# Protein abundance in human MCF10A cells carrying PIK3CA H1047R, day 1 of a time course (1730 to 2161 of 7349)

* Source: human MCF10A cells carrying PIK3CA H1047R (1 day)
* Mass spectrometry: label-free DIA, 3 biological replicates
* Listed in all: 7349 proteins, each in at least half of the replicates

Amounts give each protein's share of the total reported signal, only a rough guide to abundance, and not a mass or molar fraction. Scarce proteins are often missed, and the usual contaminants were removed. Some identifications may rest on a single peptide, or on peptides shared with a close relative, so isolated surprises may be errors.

Cytochrome b-c1 complex subunit 8 (UQCRQ): 60 ppm; Inhibitor of nuclear factor kappa-B kinase-interacting protein (IKBIP): 60 ppm; MMS19 nucleotide excision repair protein homolog (MMS19): 60 ppm; V-type proton ATPase subunit d 1 (ATP6V0D1): 60 ppm; DNA-directed RNA polymerase II subunit RPB1 (POLR2A): 60 ppm; NEDD8-activating enzyme E1 regulatory subunit (NAE1): 60 ppm; Proteasomal ubiquitin receptor ADRM1 (ADRM1): 60 ppm; Ribonucleoside-diphosphate reductase subunit M2 (RRM2): 60 ppm; WD40 repeat-containing protein SMU1 (SMU1): 60 ppm; Putative heat shock protein HSP 90-beta 4 (HSP90AB4P): 60 ppm; Nuclear pore glycoprotein p62 (NUP62): 60 ppm; Persulfide dioxygenase ETHE1, mitochondrial (ETHE1): 60 ppm; Ribosome-releasing factor 2, mitochondrial (GFM2): 60 ppm; DAZ-associated protein 1 (DAZAP1): 60 ppm.
F-box/LRR-repeat protein 18 (FBXL18): 60 ppm; Glutamate--cysteine ligase catalytic subunit (GCLC): 60 ppm; Small ribosomal subunit protein mS39 (PTCD3): 60 ppm; Protein FAM162A (FAM162A): 60 ppm; Nuclear pore complex protein Nup153 (NUP153): 60 ppm; Rab-like protein 6 (RABL6): 60 ppm; Transcription elongation factor SPT6 (SUPT6H): 60 ppm; Ras and Rab interactor 1 (RIN1): 60 ppm; Phosphoenolpyruvate carboxykinase [GTP], mitochondrial (PCK2): 60 ppm; Dual specificity mitogen-activated protein kinase kinase 3 (MAP2K3): 60 ppm; Isochorismatase domain-containing protein 1 (ISOC1): 59 ppm; FAST kinase domain-containing protein 4 (TBRG4): 59 ppm; Heat shock factor-binding protein 1 (HSBP1): 59 ppm; Large ribosomal subunit protein uL24m (MRPL24): 59 ppm.
c-Myc-binding protein (MYCBP): 59 ppm; 5-hydroxymethyl-dUMP N-hydrolase (DNPH1): 59 ppm; Succinyl-CoA:3-ketoacid coenzyme A transferase 1, mitochondrial (OXCT1): 59 ppm; Ras-related protein Rab-25 (RAB25): 59 ppm; Tyrosine--tRNA ligase, mitochondrial (YARS2): 59 ppm; Choline-phosphate cytidylyltransferase A (PCYT1A): 59 ppm; Hepatocyte growth factor-regulated tyrosine kinase substrate (HGS): 59 ppm; General transcription factor IIF subunit 1 (GTF2F1): 59 ppm; Protein kinase C and casein kinase substrate in neurons protein 2 (PACSIN2): 59 ppm; Inositol monophosphatase 1 (IMPA1): 59 ppm; Tyrosine-protein kinase Yes (YES1): 59 ppm; 3-ketoacyl-CoA thiolase, peroxisomal (ACAA1): 59 ppm; AP-3 complex subunit mu-1 (AP3M1): 59 ppm; Poly(A) polymerase alpha (PAPOLA): 59 ppm.
Zinc finger protein 185 (ZNF185): 59 ppm; Autophagy-related protein 16-1 (ATG16L1): 59 ppm; Large ribosomal subunit protein uL29m (MRPL47): 59 ppm; Rab GTPase-binding effector protein 2 (RABEP2): 58 ppm; Large ribosomal subunit protein mL44 (MRPL44): 58 ppm; Glia maturation factor beta (GMFB): 58 ppm; Fermitin family homolog 2 (FERMT2): 58 ppm; Cleavage stimulation factor subunit 3 (CSTF3): 58 ppm; Arf-GAP domain and FG repeat-containing protein 1 (AGFG1): 58 ppm; Ethylmalonyl-CoA decarboxylase (ECHDC1): 58 ppm; 2-(3-amino-3-carboxypropyl)histidine synthase subunit 2 (DPH2): 58 ppm; U3 small nucleolar RNA-associated protein 14 homolog A (UTP14A): 58 ppm; Serine palmitoyltransferase 1 (SPTLC1): 58 ppm; Histone-arginine methyltransferase CARM1 (CARM1): 58 ppm.
Emerin (EMD): 58 ppm; Cytochrome c oxidase subunit NDUFA4 (NDUFA4): 58 ppm; Structural maintenance of chromosomes protein 4 (SMC4): 58 ppm; Fatty acyl-CoA reductase 1 (FAR1): 58 ppm; Outer mitochondrial transmembrane helix translocase (ATAD1): 58 ppm; Sorting nexin-5 (SNX5): 58 ppm; Tyrosine-protein phosphatase non-receptor type 12 (PTPN12): 58 ppm; NEDD8-conjugating enzyme Ubc12 (UBE2M): 58 ppm; La-related protein 4B (LARP4B): 58 ppm; NADH dehydrogenase [ubiquinone] iron-sulfur protein 8, mitochondrial (NDUFS8): 58 ppm; Transcriptional coactivator YAP1 (YAP1): 57 ppm; Laminin subunit alpha-5 (LAMA5): 57 ppm; Ran-binding protein 10 (RANBP10): 57 ppm; RNA 3'-terminal phosphate cyclase (RTCA): 57 ppm.
Plastin-1 (PLS1): 57 ppm; Probable ATP-dependent RNA helicase DDX47 (DDX47): 57 ppm; Large ribosomal subunit protein uL13m (MRPL13): 57 ppm; Solute carrier family 12 member 4 (SLC12A4): 57 ppm; Signal transducer and activator of transcription 6 (STAT6): 57 ppm; UBX domain-containing protein 1 (UBXN1): 57 ppm; cAMP-dependent protein kinase type I-alpha regulatory subunit (PRKAR1A): 57 ppm; Alpha-2-macroglobulin receptor-associated protein (LRPAP1): 57 ppm; Nebulette (NEBL): 57 ppm; Acyl carrier protein, mitochondrial (NDUFAB1): 57 ppm; Pre-mRNA-splicing factor ATP-dependent RNA helicase DHX16 (DHX16): 57 ppm; Nucleoside diphosphate kinase A (NME1): 57 ppm; Transcription elongation factor SPT5 (SUPT5H): 57 ppm; Complex I assembly factor ACAD9, mitochondrial (ACAD9): 57 ppm.
Endoplasmic reticulum metallopeptidase 1 (ERMP1): 57 ppm; Small ribosomal subunit protein uS2m (MRPS2): 56 ppm; EF-hand domain-containing protein D1 (EFHD1): 56 ppm; Ubiquitin carboxyl-terminal hydrolase 47 (USP47): 56 ppm; Pterin-4-alpha-carbinolamine dehydratase (PCBD1): 56 ppm; Protein furry homolog-like (FRYL): 56 ppm; Protein SCO2 homolog, mitochondrial (SCO2): 56 ppm; Nucleolar complex protein 2 homolog (NOC2L): 56 ppm; Methylcrotonoyl-CoA carboxylase beta chain, mitochondrial (MCCC2): 56 ppm; Carboxymethylenebutenolidase homolog (CMBL): 56 ppm; Tyrosine-protein phosphatase non-receptor type 23 (PTPN23): 56 ppm; A-kinase anchor protein 9 (AKAP9): 56 ppm; E3 ubiquitin-protein ligase HECTD1 (HECTD1): 56 ppm; Malectin (MLEC): 56 ppm.
Syntaxin-binding protein 2 (STXBP2): 56 ppm; G2/mitotic-specific cyclin-B1 (CCNB1): 56 ppm; CUB domain-containing protein 1 (CDCP1): 56 ppm; N-acylneuraminate cytidylyltransferase (CMAS): 56 ppm; Golgi reassembly-stacking protein 2 (GORASP2): 56 ppm; Proteasome activator complex subunit 4 (PSME4): 56 ppm; N-terminal kinase-like protein (SCYL1): 56 ppm; Transport and Golgi organization protein 1 homolog (MIA3): 56 ppm; E3 ubiquitin-protein ligase RNF113A (RNF113A): 55 ppm; Dyslexia-associated protein KIAA0319-like protein (KIAA0319L): 55 ppm; U3 small nucleolar RNA-associated protein 4 homolog (UTP4): 55 ppm; E3 ubiquitin-protein ligase TRIM4 (TRIM4): 55 ppm; Eukaryotic translation initiation factor 1A, X-chromosomal (EIF1AX): 55 ppm; Nuclear cap-binding protein subunit 1 (NCBP1): 55 ppm.
Large ribosomal subunit protein bL17m (MRPL17): 55 ppm; Nuclear protein localization protein 4 homolog (NPLOC4): 55 ppm; Inosine triphosphate pyrophosphatase (ITPA): 55 ppm; All-trans-retinol 13,14-reductase (RETSAT): 55 ppm; Guanine nucleotide-binding protein subunit alpha-11 (GNA11): 55 ppm; Catenin alpha-2 (CTNNA2): 55 ppm; Tubulin-specific chaperone D (TBCD): 55 ppm; Endoplasmic reticulum transmembrane helix translocase (ATP13A1): 55 ppm; Pseudouridylate synthase 7 homolog (PUS7): 55 ppm; Acylglycerol kinase, mitochondrial (AGK): 55 ppm; Translation initiation factor eIF2B subunit delta (EIF2B4): 55 ppm; Cleavage and polyadenylation specificity factor subunit 6 (CPSF6): 55 ppm; Coiled-coil domain-containing protein 6 (CCDC6): 55 ppm; Renin receptor (ATP6AP2): 55 ppm.
Transmembrane 9 superfamily member 2 (TM9SF2): 55 ppm; Pyrroline-5-carboxylate reductase 2 (PYCR2): 55 ppm; Lipoma-preferred partner (LPP): 55 ppm; WASH complex subunit 5 (WASHC5): 55 ppm; Cullin-5 (CUL5): 54 ppm; Coatomer subunit gamma-2 (COPG2): 54 ppm; Cleavage and polyadenylation specificity factor subunit 1 (CPSF1): 54 ppm; Transmembrane 9 superfamily member 3 (TM9SF3): 54 ppm; AP-3 complex subunit sigma-1 (AP3S1): 54 ppm; WD repeat-containing protein 43 (WDR43): 54 ppm; Splicing factor U2AF 35 kDa subunit (U2AF1): 54 ppm; Ankyrin repeat domain-containing protein 17 (ANKRD17): 54 ppm; LRP chaperone MESD (MESD): 54 ppm; Mitochondrial fission 1 protein (FIS1): 54 ppm.
DIS3-like exonuclease 2 (DIS3L2): 54 ppm; HLA class I histocompatibility antigen, C alpha chain (HLA-C): 54 ppm; Fermitin family homolog 1 (FERMT1): 54 ppm; Ubiquitin-conjugating enzyme E2 L5 (UBE2L5): 54 ppm; Helicase MOV-10 (MOV10): 54 ppm; Elongation factor-like GTPase 1 (EFL1): 54 ppm; Polyadenylate-binding protein-interacting protein 1 (PAIP1): 54 ppm; Glutamate-rich WD repeat-containing protein 1 (GRWD1): 54 ppm; Lysosome membrane protein 2 (SCARB2): 53 ppm; E3 ubiquitin-protein ligase NEDD4-like (NEDD4L): 53 ppm; Peptidyl-prolyl cis-trans isomerase E (PPIE): 53 ppm; Vesicle-associated membrane protein-associated protein B/C (VAPB): 53 ppm; Large ribosomal subunit protein uL1m (MRPL1): 53 ppm; Breast cancer anti-estrogen resistance protein 1 (BCAR1): 53 ppm.
Plakophilin-2 (PKP2): 53 ppm; Protein CutA (CUTA): 53 ppm; Probable ATP-dependent RNA helicase DDX20 (DDX20): 53 ppm; Ubiquitin-like-conjugating enzyme ATG3 (ATG3): 53 ppm; DnaJ homolog subfamily A member 3, mitochondrial (DNAJA3): 53 ppm; Testis-expressed protein 10 (TEX10): 53 ppm; Voltage-gated monoatomic cation channel TMEM109 (TMEM109): 53 ppm; Sarcolemmal membrane-associated protein (SLMAP): 53 ppm; DNA mismatch repair protein Msh6 (MSH6): 53 ppm; MYG1 exonuclease (MYG1): 53 ppm; Mitogen-activated protein kinase 3 (MAPK3): 52 ppm; Developmentally-regulated GTP-binding protein 2 (DRG2): 52 ppm; E3 ubiquitin-protein ligase Itchy homolog (ITCH): 52 ppm; Sorting nexin-12 (SNX12): 52 ppm.
Dynein axonemal assembly factor 5 (DNAAF5): 52 ppm; Structural maintenance of chromosomes flexible hinge domain-containing protein 1 (SMCHD1): 52 ppm; ATP-dependent zinc metalloprotease YME1L1 (YME1L1): 52 ppm; Secernin-2 (SCRN2): 52 ppm; NHL repeat-containing protein 2 (NHLRC2): 52 ppm; Merlin (NF2): 52 ppm; Actin-related protein 2/3 complex subunit 1B (ARPC1B): 52 ppm; Uroporphyrinogen decarboxylase (UROD): 52 ppm; Inner nuclear membrane protein Man1 (LEMD3): 52 ppm; Endoplasmic reticulum membrane protein complex subunit 7 (EMC7): 52 ppm; U6 snRNA-associated Sm-like protein LSm2 (LSM2): 52 ppm; DnaJ homolog subfamily C member 10 (DNAJC10): 52 ppm; NADH dehydrogenase [ubiquinone] 1 beta subcomplex subunit 9 (NDUFB9): 52 ppm; Complement C3 (C3): 52 ppm.
ATP-dependent RNA helicase DDX39A (DDX39A): 52 ppm; Dedicator of cytokinesis protein 7 (DOCK7): 52 ppm; Leucyl-cystinyl aminopeptidase (LNPEP): 52 ppm; Translocon-associated protein subunit gamma (SSR3): 52 ppm; Leucine-rich repeat-containing protein 40 (LRRC40): 52 ppm; SNW domain-containing protein 1 (SNW1): 52 ppm; Density-regulated protein (DENR): 52 ppm; Epidermal growth factor receptor substrate 15 (EPS15): 52 ppm; Adapter SH3BGRL (SH3BGRL): 52 ppm; PHD finger protein 6 (PHF6): 52 ppm; Cyclin-dependent kinase 6 (CDK6): 51 ppm; Mitochondrial import inner membrane translocase subunit Tim8 A (TIMM8A): 51 ppm; Haloacid dehalogenase-like hydrolase domain-containing 5 (HDHD5): 51 ppm; AH receptor-interacting protein (AIP): 51 ppm.
SAFB-like transcription modulator (SLTM): 51 ppm; ATP-dependent DNA/RNA helicase DHX36 (DHX36): 51 ppm; Sorting nexin-6 (SNX6): 51 ppm; Zinc finger MYM-type protein 2 (ZMYM2): 51 ppm; DNA (cytosine-5)-methyltransferase 1 (DNMT1): 51 ppm; 2',5'-phosphodiesterase 12 (PDE12): 51 ppm; Mitochondrial glutamate carrier 1 (SLC25A22): 51 ppm; Protein dpy-30 homolog (DPY30): 51 ppm; Ribonucleoprotein PTB-binding 1 (RAVER1): 51 ppm; Dual E2 ubiquitin-conjugating enzyme/E3 ubiquitin-protein ligase BIRC6 (BIRC6): 51 ppm; PEST proteolytic signal-containing nuclear protein (PCNP): 51 ppm; Proline-, glutamic acid- and leucine-rich protein 1 (PELP1): 51 ppm; NADH dehydrogenase [ubiquinone] 1 alpha subcomplex subunit 12 (NDUFA12): 51 ppm; Negative elongation factor B (NELFB): 51 ppm.
La-related protein 4 (LARP4): 50 ppm; UDP-glucose 4-epimerase (GALE): 50 ppm; General transcription factor IIF subunit 2 (GTF2F2): 50 ppm; Ubiquitin-fold modifier-conjugating enzyme 1 (UFC1): 50 ppm; 26S proteasome non-ATPase regulatory subunit 10 (PSMD10): 50 ppm; Protein transport protein Sec61 subunit beta (SEC61B): 50 ppm; Large ribosomal subunit protein bL9m (MRPL9): 50 ppm; Electrogenic aspartate/glutamate antiporter SLC25A12, mitochondrial (SLC25A12): 50 ppm; Calcium homeostasis endoplasmic reticulum protein (CHERP): 50 ppm; Serine/threonine-protein phosphatase 5 (PPP5C): 50 ppm; Serine palmitoyltransferase 2 (SPTLC2): 50 ppm; Casein kinase II subunit alpha' (CSNK2A2): 50 ppm; Small nuclear ribonucleoprotein F (SNRPF): 50 ppm; N-alpha-acetyltransferase 25, NatB auxiliary subunit (NAA25): 50 ppm.
Leucine-rich repeat transmembrane protein FLRT3 (FLRT3): 50 ppm; Peptidyl-tRNA hydrolase 2, mitochondrial (PTRH2): 50 ppm; Dolichyl-diphosphooligosaccharide--protein glycosyltransferase subunit STT3B (STT3B): 50 ppm; Pleckstrin-2 (PLEK2): 50 ppm; Microtubule-associated protein 1S (MAP1S): 50 ppm; WASH complex subunit 2A (WASHC2A): 50 ppm; Zinc finger CCCH domain-containing protein 15 (ZC3H15): 50 ppm; Osteoclast-stimulating factor 1 (OSTF1): 50 ppm; Carnitine O-palmitoyltransferase 2, mitochondrial (CPT2): 50 ppm; Cytochrome b-c1 complex subunit 9 (UQCR10): 50 ppm; Desmoglein-3 (DSG3): 50 ppm; Pre-mRNA-splicing factor ATP-dependent RNA helicase PRP16 (DHX38): 49 ppm; WASH complex subunit 4 (WASHC4): 49 ppm; BUB3-interacting and GLEBS motif-containing protein ZNF207 (ZNF207): 49 ppm.
Plexin-B2 (PLXNB2): 49 ppm; Phosphatidylinositol transfer protein alpha isoform (PITPNA): 49 ppm; DnaJ homolog subfamily C member 9 (DNAJC9): 49 ppm; Synapse-associated protein 1 (SYAP1): 49 ppm; Rho GDP-dissociation inhibitor 2 (ARHGDIB): 49 ppm; SCARB1 protein (SCARB1): 49 ppm; Protein disulfide-isomerase TMX3 (TMX3): 49 ppm; Ubiquitin carboxyl-terminal hydrolase 8 (USP8): 49 ppm; Mitochondrial import inner membrane translocase subunit TIM50 (TIMM50): 49 ppm; DNA fragmentation factor subunit alpha (DFFA): 49 ppm; Rho-associated protein kinase 2 (ROCK2): 49 ppm; Serine/threonine-protein kinase PRP4 homolog (PRP4K): 49 ppm; Spermatogenesis-associated serine-rich protein 2 (SPATS2): 49 ppm; L-lactate dehydrogenase A-like 6B (LDHAL6B): 49 ppm.
tRNA (guanine(26)-N(2))-dimethyltransferase (TRMT1): 49 ppm; Large ribosomal subunit protein mL38 (MRPL38): 49 ppm; Adipose-secreted signaling protein (ADISSP): 48 ppm; PITH domain-containing protein 1 (PITHD1): 48 ppm; Protein PALS2 (PALS2): 48 ppm; Sciellin (SCEL): 48 ppm; Ribosomal RNA processing protein 1 homolog A (RRP1): 48 ppm; TBC1 domain family member 9B (TBC1D9B): 48 ppm; COP9 signalosome complex subunit 8 (COPS8): 48 ppm; Phosphopantothenate--cysteine ligase (PPCS): 48 ppm; Selenide, water dikinase 1 (SEPHS1): 48 ppm; Mannose-1-phosphate guanylyltransferase regulatory subunit alpha (GMPPA): 48 ppm; Tubulin-folding cofactor B (TBCB): 48 ppm; Vesicle-associated membrane protein 2 (VAMP2): 48 ppm.
WD repeat-containing protein 18 (WDR18): 48 ppm; Proteolipid protein 2 (PLP2): 48 ppm; Enolase-phosphatase E1 (ENOPH1): 48 ppm; Liprin-beta-1 (PPFIBP1): 48 ppm; Angiomotin-like protein 1 (AMOTL1): 48 ppm; U6 snRNA-associated Sm-like protein LSm4 (LSM4): 48 ppm; SH3 and PX domain-containing protein 2B (SH3PXD2B): 48 ppm; ADP/ATP translocase 1 (SLC25A4): 48 ppm; Flotillin-2 (FLOT2): 48 ppm; Transcription factor p65 (RELA): 48 ppm; Protein disulfide-isomerase A5 (PDIA5): 48 ppm; Transcriptional activator protein Pur-alpha (PURA): 48 ppm; Small ribosomal subunit protein uS5m (MRPS5): 47 ppm; KIF-binding protein (KIFBP): 47 ppm.
Small ribosomal subunit protein bS1m (MRPS28): 47 ppm; Growth factor receptor-bound protein 2 (GRB2): 47 ppm; Multiple coagulation factor deficiency protein 2 (MCFD2): 47 ppm; Long-chain fatty acid transport protein 4 (SLC27A4): 47 ppm; Tubulin-specific chaperone E (TBCE): 47 ppm; Synaptosomal-associated protein 23 (SNAP23): 47 ppm; Transmembrane 9 superfamily member 4 (TM9SF4): 47 ppm; Insulin-like growth factor 2 mRNA-binding protein 3 (IGF2BP3): 47 ppm; Ribosome biogenesis protein NOP53 (NOP53): 47 ppm; Serine/threonine-protein kinase N2 (PKN2): 47 ppm; Protein HGH1 homolog (HGH1): 47 ppm; Alanyl-tRNA editing protein Aarsd1 (AARSD1): 47 ppm; Sodium/potassium-transporting ATPase subunit beta-1 (ATP1B1): 47 ppm; Damage-control phosphatase ARMT1 (ARMT1): 47 ppm.
Acidic leucine-rich nuclear phosphoprotein 32 family member E (ANP32E): 47 ppm; Exocyst complex component 7 (EXOC7): 47 ppm; Serine protease FAM111B (FAM111B): 47 ppm; Inositol-3-phosphate synthase 1 (ISYNA1): 47 ppm; Very long chain fatty acid elongase 1 (ELOVL1): 47 ppm; Endophilin-B2 (SH3GLB2): 47 ppm; Solute carrier family 12 member 2 (SLC12A2): 47 ppm; Peptidyl-prolyl cis-trans isomerase H (PPIH): 47 ppm; Cartilage-associated protein (CRTAP): 47 ppm; Aldehyde dehydrogenase family 16 member A1 (ALDH16A1): 47 ppm; Regulation of nuclear pre-mRNA domain-containing protein 2 (RPRD2): 47 ppm; Polypeptide N-acetylgalactosaminyltransferase 3 (GALNT3): 47 ppm; Partner of Y14 and mago (PYM1): 47 ppm; Metaxin-1 (MTX1): 47 ppm.
Succinate-semialdehyde dehydrogenase, mitochondrial (ALDH5A1): 46 ppm; Peptidyl-prolyl cis-trans isomerase C (PPIC): 46 ppm; Glutamate--cysteine ligase regulatory subunit (GCLM): 46 ppm; Ubiquitin carboxyl-terminal hydrolase 24 (USP24): 46 ppm; Protein FAN (NSMAF): 46 ppm; Prostaglandin E synthase 3 (PTGES3): 46 ppm; tRNA (adenine(58)-N(1))-methyltransferase non-catalytic subunit TRM6 (TRMT6): 46 ppm; Nondiscriminating glutamyl-tRNA synthetase EARS2, mitochondrial (EARS2): 46 ppm; Beta-galactosidase (GLB1): 46 ppm; Guanine nucleotide-binding protein-like 1 (GNL1): 46 ppm; Vacuolar protein sorting-associated protein 4A (VPS4A): 46 ppm; Dimethyladenosine transferase 2, mitochondrial (TFB2M): 46 ppm; ADP-ribosylation factor 6 (ARF6): 46 ppm; Dolichyl-phosphate beta-glucosyltransferase (ALG5): 46 ppm.
Scaffold attachment factor B1 (SAFB): 46 ppm; Serine/threonine-protein phosphatase 2A 56 kDa regulatory subunit delta isoform (PPP2R5D): 46 ppm; Phosphoribosyl pyrophosphate synthase-associated protein 2 (PRPSAP2): 46 ppm; Pyruvate dehydrogenase phosphatase regulatory subunit, mitochondrial (PDPR): 46 ppm; Protein HTATIP2 (HTATIP2): 46 ppm; Huntingtin (HTT): 46 ppm; Large ribosomal subunit protein mL43 (MRPL43): 46 ppm; Transcription factor A, mitochondrial (TFAM): 46 ppm; Methionine aminopeptidase 2 (METAP2): 45 ppm; Huntingtin-interacting protein K (HYPK): 45 ppm; Retinoic acid-induced protein 3 (GPRC5A): 45 ppm; NPC intracellular cholesterol transporter 1 (NPC1): 45 ppm; ATP-dependent RNA helicase SUPV3L1, mitochondrial (SUPV3L1): 45 ppm; COP9 signalosome complex subunit 6 (COPS6): 45 ppm.
Guanine nucleotide exchange factor VAV2 (VAV2): 45 ppm; AMP deaminase 2 (AMPD2): 45 ppm; Microsomal glutathione S-transferase 2 (MGST2): 45 ppm; Nuclear RNA export factor 1 (NXF1): 45 ppm; Periodic tryptophan protein 2 homolog (PWP2): 45 ppm; Porphobilinogen deaminase (HMBS): 45 ppm; Multifunctional methyltransferase subunit TRM112-like protein (TRMT112): 45 ppm; Thioredoxin-related transmembrane protein 2 (TMX2): 45 ppm; Symplekin (SYMPK): 45 ppm; Calcium uniporter protein, mitochondrial (MCU): 45 ppm; Protein farnesyltransferase/geranylgeranyltransferase type-1 subunit alpha (FNTA): 45 ppm; Argininosuccinate lyase (ASL): 45 ppm; Calponin-3 (CNN3): 45 ppm; Lipolysis-stimulated lipoprotein receptor (LSR): 45 ppm.
Kinesin-like protein KIF13B (KIF13B): 45 ppm; Ribosomal RNA small subunit methyltransferase NEP1 (EMG1): 45 ppm; Crooked neck-like protein 1 (CRNKL1): 45 ppm; Metastasis-associated protein MTA1 (MTA1): 45 ppm; Serine/arginine repetitive matrix protein 1 (SRRM1): 44 ppm; Large ribosomal subunit protein bL21m (MRPL21): 44 ppm; Thrombospondin-1 (THBS1): 44 ppm; Profilin-2 (PFN2): 44 ppm; Large ribosomal subunit protein bL19m (MRPL19): 44 ppm; Peptidyl-prolyl cis-trans isomerase FKBP2 (FKBP2): 44 ppm; Zinc finger RNA-binding protein (ZFR): 44 ppm; Nucleolar complex protein 4 homolog (NOC4L): 44 ppm; V-type proton ATPase subunit F (ATP6V1F): 44 ppm; Liprin-alpha-1 (PPFIA1): 44 ppm.
Glycogenin-1 (GYG1): 44 ppm; Centrosome-associated protein CEP250 (CEP250): 44 ppm; Bifunctional peptidase and (3S)-lysyl hydroxylase JMJD7 (JMJD7): 44 ppm; Signal transducing adapter molecule 1 (STAM): 44 ppm; Tropomyosin 1 (Alpha), isoform CRA_m (TPM1): 44 ppm; Partitioning defective 3 homolog (PARD3): 44 ppm; Mannose-1-phosphate guanylyltransferase catalytic subunit beta (GMPPB): 44 ppm; Oxygen-dependent coproporphyrinogen-III oxidase, mitochondrial (CPOX): 44 ppm; Carbonyl reductase [NADPH] 3 (CBR3): 44 ppm; Syntaxin-7 (STX7): 44 ppm; A-kinase anchor protein 8-like (AKAP8L): 44 ppm; Kinesin light chain 3 (KLC3): 44 ppm; Septin-8 (SEPTIN8): 44 ppm; V-type proton ATPase subunit G 1 (ATP6V1G1): 44 ppm.
E3 ubiquitin-protein ligase UBR5 (UBR5): 44 ppm; Prostaglandin E synthase 2 (PTGES2): 44 ppm; E3 ubiquitin-protein ligase listerin (LTN1): 44 ppm; Glycogen synthase kinase-3 beta (GSK3B): 44 ppm; High mobility group nucleosome-binding domain-containing protein 3 (HMGN3): 43 ppm; NADPH:adrenodoxin oxidoreductase, mitochondrial (FDXR): 43 ppm; 60S ribosomal export protein NMD3 (NMD3): 43 ppm; Multidrug resistance-associated protein 1 (ABCC1): 43 ppm; 2-hydroxyacyl-CoA lyase 2 (ILVBL): 43 ppm; Nicotinate phosphoribosyltransferase (NAPRT): 43 ppm; Lysosomal acid glucosylceramidase (GBA1): 43 ppm; Echinoderm microtubule-associated protein-like 2 (EML2): 43 ppm; Tissue factor (F3): 43 ppm; Thyroid receptor-interacting protein 11 (TRIP11): 43 ppm.
Gamma-soluble NSF attachment protein (NAPG): 43 ppm; MOB kinase activator 3A (MOB3A): 43 ppm; RNA polymerase II-associated protein 3 (RPAP3): 43 ppm; HLA class I histocompatibility antigen, A alpha chain (HLA-A): 43 ppm; Probable RNA-binding protein 19 (RBM19): 43 ppm; F-actin-uncapping protein LRRC16A (CARMIL1): 43 ppm; Cyclin-dependent kinase 11B (CDK11B): 43 ppm; Glucosamine 6-phosphate N-acetyltransferase (GNPNAT1): 43 ppm; Mitochondrial disaggregase (CLPB): 43 ppm; Ribosome production factor 2 homolog (RPF2): 43 ppm; NHS-like protein 3 (NHSL3): 43 ppm; Nucleolysin TIAR (TIAL1): 43 ppm; 2',3'-cyclic-nucleotide 3'-phosphodiesterase (CNP): 43 ppm; Disintegrin and metalloproteinase domain-containing protein 15 (ADAM15): 42 ppm.
U3 small nucleolar RNA-associated protein 15 homolog (UTP15): 42 ppm; Translation initiation factor eIF2 assembly protein (CDC123): 42 ppm; Retinol dehydrogenase 11 (RDH11): 42 ppm; Transmembrane emp24 domain-containing protein 5 (TMED5): 42 ppm; Protein Hook homolog 3 (HOOK3): 42 ppm; N-acetylglucosamine-6-sulfatase (GNS): 42 ppm; Cytosolic phospholipase A2 (PLA2G4A): 42 ppm; WD repeat-containing protein 75 (WDR75): 42 ppm; Striatin (STRN): 42 ppm; Sodium-dependent phosphate transporter 1 (SLC20A1): 42 ppm; Centrosomal protein of 170 kDa protein B (CEP170B): 42 ppm; Cytotoxic granule associated RNA binding protein TIA1 (TIA1): 42 ppm; Mitochondrial chaperone BCS1 (BCS1L): 42 ppm; Envoplakin (EVPL): 42 ppm.
Pyridoxal phosphate homeostasis protein (PLPBP): 42 ppm; Exocyst complex component 5 (EXOC5): 42 ppm; Activating signal cointegrator 1 complex subunit 2 (ASCC2): 42 ppm; Nucleolar protein 14 (NOP14): 42 ppm; Putative RNA-binding protein Luc7-like 1 (LUC7L): 42 ppm; Regulator of G-protein signaling 10 (RGS10): 42 ppm; WW domain-binding protein 11 (WBP11): 42 ppm; Hsp70-binding protein 1 (HSPBP1): 42 ppm; NADH dehydrogenase [ubiquinone] 1 alpha subcomplex subunit 8 (NDUFA8): 42 ppm; Hexokinase HKDC1 (HKDC1): 42 ppm; RNA-binding protein 27 (RBM27): 42 ppm; Centromere/kinetochore protein zw10 homolog (ZW10): 42 ppm.